**rpsM (Small ribosomal subunit protein uS13), Clostridioides difficile [Q18CI0]**

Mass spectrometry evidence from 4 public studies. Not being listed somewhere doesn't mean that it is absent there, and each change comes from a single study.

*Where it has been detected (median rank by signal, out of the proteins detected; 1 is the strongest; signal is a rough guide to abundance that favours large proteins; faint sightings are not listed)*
• cultured cells; no. 67 of 1600 (3 studies, 39 to 160)
• cultured cells (Clostridioides difficile with Agathobacter rectalis); no. 130 of 1700 (1 study)

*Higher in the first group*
• Clostridioides difficile ATCC 9689 cells grown in RCM medium in a transwell bottom chamber | co-culture with Bifidobacterium longum (separated by transwell membrane, 10 h) vs monoculture | 1.7x (n=4)